**Faf2 – FAS-associated factor 2, Rattus norvegicus**

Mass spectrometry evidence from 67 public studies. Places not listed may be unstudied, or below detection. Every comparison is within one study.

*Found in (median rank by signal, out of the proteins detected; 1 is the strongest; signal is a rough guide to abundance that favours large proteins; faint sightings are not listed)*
* INS-1E cells — #840 of 10000 (1 study)
* spermatids — #660 of 4200 (1 study)
* R28 cells — #750 of 4200 (1 study)
* spermatocytes — #760 of 4300 (1 study)
* bone marrow mesenchymal stromal cells — #1300 of 7300 (1 study)
* prostate — #1000 of 3900 (1 study)
* cultured neuronal cells — #1500 of 6300 (1 study)
* Sertoli cells — #1200 of 4400 (1 study)
* testis — #1100 of 3000 (4 studies, 980 to 1600)
* INS-1 cells — #1400 of 5000 (1 study)
* PC12 cells — #1200 of 3600 (1 study)
* cardiac fibroblasts — #1100 of 2800 (1 study)
* atrial cardiomyocytes — #1400 of 4400 (1 study)
* NR8383 cells — #1300 of 3700 (2 studies, 900 to 1700)
* astrocytes — #1300 of 3700 (1 study)
* cerebellar white matter — #1600 of 4900 (1 study)
* INS-1 832/13 cells — #1300 of 3200 (1 study)
* NR8383 macrophages — #860 of 1300 (1 study)
* liver — #1500 of 3700 (7 studies, 1300 to 2200)
* kidney — #1800 of 5100 (5 studies, 1600 to 2200)
* submandibular gland — #1700 of 4700 (1 study)
* hippocampus — #1700 of 4800 (7 studies, 1000 to 2600)
* cerebellum molecular layer — #1900 of 5100 (1 study)
* trigeminal ganglion — #1800 of 4800 (1 study)
* spinal cord — #2000 of 5500 (4 studies, 1200 to 2600)
* medial amygdala — #1800 of 4500 (1 study)
* nucleus accumbens — #2100 of 5900 (2 studies, 2000 to 2200)
* heart primordium — #2400 of 7200 (1 study)
* brain — #1600 of 3300 (6 studies, 1200 to 2100)
* cortical neurons — #1900 of 4700 (1 study)
* thymus — #1800 of 3800 (1 study)
* frontal cortex — #2200 of 5800 (2 studies, 1700 to 2600)
* neocortex — #1700 of 3300 (1 study)
* RCS cells — #1700 of 3400 (1 study)
* neurointermediate lobe of pituitary — #2700 of 7400 (2 studies, 2500 to 2800)
* heart — #2600 of 6400 (3 studies, 2500 to 2800)
* lung — #2300 of 5100 (3 studies, 1700 to 4900)
* glomerulus — #2600 of 6200 (1 study)
* primitive heart tube — #2900 of 7100 (1 study)
* oligodendrocyte precursor cells — #2100 of 3400 (1 study)
* kidney tubules — #2800 of 5900 (1 study)
* right atrium — #2800 of 5700 (1 study)
* lateral septum — #2400 of 3800 (1 study)
* left atrium — #2900 of 5600 (1 study)
* left ventricle — #3000 of 5400 (1 study)
* cardiomyocytes — #2600 of 4000 (3 studies, 1400 to 2700)
* heart left ventricle — #2600 of 3900 (1 study)
* medial prefrontal cortex — #2900 of 4500 (1 study)
* right ventricle — #3400 of 5300 (1 study)

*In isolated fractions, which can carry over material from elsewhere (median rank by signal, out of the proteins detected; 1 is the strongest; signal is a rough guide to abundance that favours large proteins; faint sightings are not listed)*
* INS-1E cells, membranes — #340 of 9300 (1 study)
* L6 myoblasts, membranes — #310 of 6200 (1 study)
* INS-1E cells, nucleus — #1000 of 9300 (1 study)
* brain, synaptic vesicles — #730 of 3200 (1 study)
* liver, microsomes — #950 of 5400 (1 study)
* frontal cortex, synaptosomes — #1500 of 6700 (1 study)

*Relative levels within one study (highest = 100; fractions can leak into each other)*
* testis 100, brain 59, liver 40, kidney 32, down to spleen 17
* testis 100, kidney 40, lung 32, skeletal muscle 20
* angiotumoroids 100, microvascular fragment spheroids 69, tumor cell spheroids 47
* fractions of INS-1E cells: membranes 100, nucleus 45, whole 38, cytoplasm 1

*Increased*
* angiotumoroids of primary rat breast tumor cells co-cultured with adipose-derived microvascular fragments in low-attachment culture vs spheroids of primary rat breast tumor cells grown in low-attachment culture; angiotumoroid (tumor cells plus microvascular fragments) vs tumor cell spheroid: 2x (n=4)

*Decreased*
* membrane-enriched fraction of rat L6 myoblast cell line differentiated into myotubes; 3 days of differentiation vs undifferentiated myoblasts: 1.4x (n=3)
* membrane-enriched fraction of rat L6 myoblast cell line differentiated into myotubes; 7-day myotubes vs undifferentiated myoblasts: 1.8x (n=3)

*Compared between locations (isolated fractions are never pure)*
* Rattus norvegicus brain; synaptic vesicle fraction vs synaptosome fraction: 2.2x lower (n=3)
* Rattus norvegicus INS-1E cells; cytoplasm vs total lysate: 33x lower (n=3)
* Rattus norvegicus INS-1E cells; membrane fraction vs total lysate: 2.2x higher (n=3)
* heart tissue of rats; right atrium vs right ventricle: 1.9x higher (n=3)
* Rattus norvegicus; leg muscle vs kidney: 1.8x lower (n=4)
* Rattus norvegicus; testis vs liver, both fresh frozen: 2x higher (n=4)
* Rattus norvegicus; testis vs kidney: 2.5x higher (n=4)